== Signal recognition particle 19 kDa protein (SRP19) in Gallus gallus ==

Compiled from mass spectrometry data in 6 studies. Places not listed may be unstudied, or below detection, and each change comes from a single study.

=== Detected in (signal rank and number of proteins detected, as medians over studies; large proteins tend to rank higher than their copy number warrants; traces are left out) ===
midbrain — no. 940 of 5800 (1 study)
chondrogenic micromass culture — no. 1600 of 5900 (1 study)
DT40 cells — no. 1500 of 4100 (1 study)
liver — no. 1800 of 5300 (1 study)
brain — no. 3900 of 6300 (1 study)
bursa of Fabricius (Gallus gallus with Reticuloendotheliosis virus) — no. 3700 of 5600 (1 study)